Homo sapiens ZNF521 (Zinc finger protein 521) [Q96K83]

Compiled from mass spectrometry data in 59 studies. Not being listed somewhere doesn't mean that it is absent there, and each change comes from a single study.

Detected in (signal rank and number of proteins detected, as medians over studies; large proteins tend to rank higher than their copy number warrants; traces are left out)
iPSC-derived neuronal cells: rank 2100 of 7600 (1 study)
HFFF-TERT fibroblasts (Homo sapiens with human cytomegalovirus): rank 2000 of 5800 (1 study)
iPSC-derived midbrain progenitor cells: rank 2100 of 6700 (1 study)
pluripotent stem cell-derived neurons: rank 1700 of 4100 (1 study)
neural stem cells: rank 2800 of 8400 (2 studies, 2500 to 3100)
OCI-AML2 cells: rank 2000 of 4400 (1 study)
2-cell embryo: rank 2700 of 6100 (1 study)
Hs 578T cells: rank 2800 of 5500 (1 study)
embryoid bodies: rank 3200 of 7200 (1 study)
blastocyst: rank 3000 of 5800 (1 study)
iPSC-derived neural cells: rank 3700 of 8300 (1 study)
THP-1 cells: rank 3100 of 5500 (2 studies, 2100 to 4100)
1321N1 cells: rank 4400 of 11000 (1 study)
KBM-7 cells: rank 3700 of 7500 (1 study)
iPSC-derived cardiac cells: rank 3600 of 6800 (1 study)
synovial membrane: rank 3600 of 7000 (1 study)
MEG-01 cells: rank 3800 of 7400 (1 study)
AML cells: rank 3400 of 5700 (1 study)
embryonic stem cells: rank 4400 of 9300 (2 studies, 3100 to 5700)
lentoid bodies: rank 4300 of 8700 (1 study)
cerebral organoids: rank 3900 of 6800 (5 studies, 3000 to 5300)
germinal vesicle oocytes: rank 3800 of 6000 (1 study)
iPSC-derived cardiomyocytes: rank 5200 of 11000 (1 study)
MM1 cells: rank 3900 of 5900 (1 study)
CD4+ T cells: rank 4600 of 7700 (1 study)
CD34+ hematopoietic stem/progenitor cells: rank 4500 of 7000 (1 study)
dermal microvascular endothelial cells: rank 4400 of 6500 (1 study)
T-ALL cells: rank 4700 of 7500 (1 study)
SH-SY5Y cells: rank 5400 of 8900 (2 studies, 4400 to 6500)
mesenchymal stem cells: rank 5000 of 7500 (1 study)
medulloblastoma: rank 4900 of 7200 (1 study)
foreskin fibroblasts: rank 6000 of 9000 (1 study)
HCT116 cells: rank 7600 of 11000 (1 study)

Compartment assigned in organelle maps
nucleus: NCI-H727 cells, iNeurons

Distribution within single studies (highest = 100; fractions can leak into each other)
bone cancer cell lines 100, soft tissue cancer cell lines 73, autonomic ganglia cancer cell lines 42, kidney cancer cell lines 42, down to pleura cancer cell lines 34
HCC1569 cells 100, BT-549 cells 15, HCC1187 cells 12, HCC1954 cells 12, down to SK-BR-3 cells 7
embryoid bodies 100, foreskin fibroblasts 34, induced pluripotent stem cells 21
embryoid bodies 100, embryonic stem cells 47, foreskin fibroblasts 44
fractions of neural stem cells: nucleus 100, whole 41, cytosol 32

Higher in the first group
human ASC/TERT1 adipose-derived mesenchymal stem cells carrying an empty vector; osteogenic induction for 14 days vs growth medium (day 0), mock control cells: 100× (n=3)
brain organoids derived from human induced pluripotent stem cells; prototypic OROV BeAn infection vs mock: 1.6× (n=3)
human cerebral organoids derived from stem cells; day 25 vs day 0 of differentiation: 1.5× (n=4)
embryoid bodies differentiated from human hi12 iPSCs vs human hi12 induced pluripotent stem cells; embryoid bodies vs iPSCs: 4.8× (n=3)
embryoid bodies differentiated from human H9 embryonic stem cells vs human H9 embryonic stem cells; embryoid body differentiation vs undifferentiated stem cells: 2.1× (n=3)
embryoid bodies differentiated from human HS980 embryonic stem cells vs human HS980 embryonic stem cells; embryoid body differentiation vs undifferentiated stem cells: 1.6× (n=3)
human hiPSC-derived Ngn2-induced neurons vs human hiPSCs; Ngn2-induced neurons (18 days) vs hiPSCs: 8.3× (n=2)
human iPSC-derived cells carrying doxycycline-inducible NGN2, cultured feeder-free; day 7 of neuronal induction vs undifferentiated iPSCs: 1.5× (n=3)
human Ff-I01 iPSCs differentiated into hepatocyte-like cells in 2D culture; day 4 of differentiation vs day 0 iPSCs: 1.6× (n=2)
human Ff-I01 iPSCs differentiated into hepatocyte-like cells in 2D culture; day 7 of differentiation vs day 0 iPSCs: 2.2× (n=3)
human Ff-I01 iPSCs differentiated into hepatocyte-like cells in 2D culture; day 9 of differentiation vs day 0 iPSCs: 2× (n=3)
human Ff-I01 iPSCs differentiated into hepatocyte-like cells in 2D culture; day 11 of differentiation vs day 0 iPSCs: 1.9× (n=3); this study has 3 more such comparisons
human K562 chronic myeloid leukemia cells and their imatinib-resistant derivative ImR; imatinib-resistant ImR vs parental K562, both drug-free: 7.6× (n=4)
human pluripotent stem cells differentiating into cerebral organoids; 4 days vs 0 min of differentiation: 1.5× (n=4)

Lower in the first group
human HEK293T cells; chronic heat stress 39 °C for 4 days vs 37 °C, Hsp90α knockout: 1.5× (n=3)
NP-40-insoluble fraction of human IMR90 lung fibroblasts; replicative senescent vs proliferative: 1.6× (n=4)
human KOLF2.1J iPSCs differentiated into neurons in culture; day 14 of neuronal differentiation vs undifferentiated iPSCs: 1.5× (n=5)
hSYN1::dTomato-positive cells FACS-sorted from telencephalic organoids grown from human H9 dual reporter stem cells; day 120 vs day 40 in hSYN1::dTomato+ neurons: 3.4× (n=3)
human SH-SY5Y neuroblastoma cells; differentiation for 10 days vs undifferentiated, wild type: 2.3× (n=3)
intact dorsal forebrain-enriched telencephalic organoids grown from human H9 embryonic stem cells; day 60 vs day 40: 2.7× (n=3)
intact dorsal forebrain-enriched telencephalic organoids grown from human H9 embryonic stem cells; day 90 vs day 60: 1.4× (n=3)

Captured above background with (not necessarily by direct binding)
BirA fusion streptavidin pull-downs from human CTV-1 cells; PU.1 ΔQ-BirA vs NLS-BirA: 4.5× (n=3)
biotinylated DNA pull-downs from nuclear extracts of human glioblastoma stem cells; IQGAP3 promoter region 1 DNA pull-down vs control pull-down: 5.4× (n=2)
streptavidin pull-downs of biotinylated proteins from human HEK293T cells expressing miniTurbo fusions; ZNF746 miniTurbo pull-down (DMSO) vs NLS-miniTurbo control: quantified only in ZNF746 DMSO (n=3)
anti-FLAG pull-downs from nuclear extract of human induced pluripotent stem cells; MBD3-3xFLAG pull-down vs untagged control pull-down: 92× (n=3)
streptavidin pull-downs with biotinylated monobodies from human K562 cell lysate; AS25 monobody pull-down vs HA4 Y87A control monobody pull-down: quantified only in AS25 (n=3)
streptavidin pull-downs of biotinylated proteins from human MRC-5/hTERT lung fibroblasts expressing TurboID fusions; IRF9-TurboID vs TurboID-GFP, both with IFN-α2 for 20 min: quantified only in IRF9 20 min (n=3)
human NCI-H69 small cell lung cancer cells; EZH2 ProtA-TurboID vs IgG control, after DMSO: 2.5× (n=3)
streptavidin pull-downs from human embryonic stem cell-derived ventricular cardiomyocytes; ZNF436-TurboID pull-down vs GFP control pull-down, both with biotin: quantified only in ZNF436 bait (n=2)

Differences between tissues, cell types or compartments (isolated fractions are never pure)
human neural stem cells; nucleus vs whole cell input: 2.1× higher (n=4)
human neural stem cells; nucleus vs cytosol: 2.5× higher (n=4)

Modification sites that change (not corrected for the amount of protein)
S1104 phosphorylation (Q96K83): human pluripotent stem cells differentiating into cerebral organoids; 1 day vs 0 min of differentiation: 1.5× higher (n=4)
S1104 phosphorylation (Q96K83): human pluripotent stem cells differentiating into cerebral organoids; 4 days vs 0 min of differentiation: 1.7× higher (n=4)
S1104 phosphorylation (Q96K83): human pluripotent stem cells differentiating into cerebral organoids; 8 days vs 0 min of differentiation: 1.6× higher (n=4)
S1179 phosphorylation (Q96K83): human cardiac myocytes (HCM) in culture; 10% serum (10 min) vs untreated: 1.9× higher (n=4)
S1185 phosphorylation (Q96K83): human pluripotent stem cells differentiating into cerebral organoids; 1 day vs 0 min of differentiation: 1.8× higher (n=4)
S1185 phosphorylation (Q96K83): human pluripotent stem cells differentiating into cerebral organoids; 4 days vs 0 min of differentiation: 3× higher (n=4)
S1185 phosphorylation (Q96K83): human pluripotent stem cells differentiating into cerebral organoids; 8 days vs 0 min of differentiation: 2.4× higher (n=4)
S1187 phosphorylation (Q96K83): human pluripotent stem cells differentiating into cerebral organoids; 1 day vs 0 min of differentiation: 1.7× higher (n=4)
S1187 phosphorylation (Q96K83): human pluripotent stem cells differentiating into cerebral organoids; 4 days vs 0 min of differentiation: 2.5× higher (n=4)
S1187 phosphorylation (Q96K83): human pluripotent stem cells differentiating into cerebral organoids; 8 days vs 0 min of differentiation: 1.9× higher (n=4)
S273 phosphorylation (Q96K83): human cardiac myocytes (HCM) in culture; 10% serum (10 min) vs untreated: 4.6× lower (n=4)
S546 phosphorylation (Q96K83): human pluripotent stem cells differentiating into cerebral organoids; 1 day vs 0 min of differentiation: 1.5× higher (n=4)
S546 phosphorylation (Q96K83): human pluripotent stem cells differentiating into cerebral organoids; 4 days vs 0 min of differentiation: 1.8× higher (n=4)
S546 phosphorylation (Q96K83): human pluripotent stem cells differentiating into cerebral organoids; 8 days vs 0 min of differentiation: 1.4× higher (n=4)
S605 phosphorylation (Q96K83): human skin-derived mast cells cultured from skin; SCF (8 min) vs untreated: 1.8× lower (n=3)
S605 phosphorylation (Q96K83): human skin-derived mast cells cultured from foreskin tissue; SCF (8 min) vs untreated: 1.8× lower (n=3)
S605 phosphorylation (Q96K83): human pluripotent stem cells differentiating into cerebral organoids; 1 day vs 0 min of differentiation: 1.7× higher (n=4)
S605 phosphorylation (Q96K83): human pluripotent stem cells differentiating into cerebral organoids; 4 days vs 0 min of differentiation: 2.5× higher (n=4)
S605 phosphorylation (Q96K83): human pluripotent stem cells differentiating into cerebral organoids; 8 days vs 0 min of differentiation: 2.1× higher (n=4)
S608 phosphorylation (Q96K83): human BL-2 Burkitt lymphoma cells; 30 min anti-IgM stimulation vs unstimulated, both with DMSO solvent: 2.1× higher (n=2)
S608 phosphorylation (Q96K83): human skin-derived mast cells cultured from skin; SCF (8 min) vs untreated: 2.4× higher (n=3)
S608 phosphorylation (Q96K83): human skin-derived mast cells cultured from skin; SCF (30 min) vs untreated: 3.4× higher (n=3)
S608 phosphorylation (Q96K83): human skin-derived mast cells cultured from foreskin tissue; SCF (8 min) vs untreated: 2.4× higher (n=3)
S608 phosphorylation (Q96K83): human skin-derived mast cells cultured from foreskin tissue; SCF (30 min) vs untreated: 3.4× higher (n=3)
T1175 phosphorylation (Q96K83): human cardiac myocytes (HCM) in culture; 10% serum (10 min) vs untreated: 2.7× lower (n=4)
T390 phosphorylation (Q96K83): human pluripotent stem cells differentiating into cerebral organoids; 4 days vs 0 min of differentiation: 1.9× higher (n=4)
T394 phosphorylation (Q96K83): human pluripotent stem cells differentiating into cerebral organoids; 8 days vs 0 min of differentiation: 1.7× higher (n=4)
T551 phosphorylation (Q96K83): human pluripotent stem cells differentiating into cerebral organoids; 1 day vs 0 min of differentiation: 1.8× higher (n=4)